HVO_1303 Lrp/AsnC family transcription regulator, Haloferax volcanii

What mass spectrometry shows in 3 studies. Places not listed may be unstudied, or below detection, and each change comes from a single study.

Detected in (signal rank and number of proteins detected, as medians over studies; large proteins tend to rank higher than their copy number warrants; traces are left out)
  cultured cells — no. 800 of 2100 (2 studies, 740 to 860)

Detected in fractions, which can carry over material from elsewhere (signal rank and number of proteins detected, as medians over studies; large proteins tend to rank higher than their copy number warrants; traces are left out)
  cultured cells, soluble fraction — no. 350 of 2200 (1 study)
  cultured cells, membranes — no. 630 of 2200 (1 study)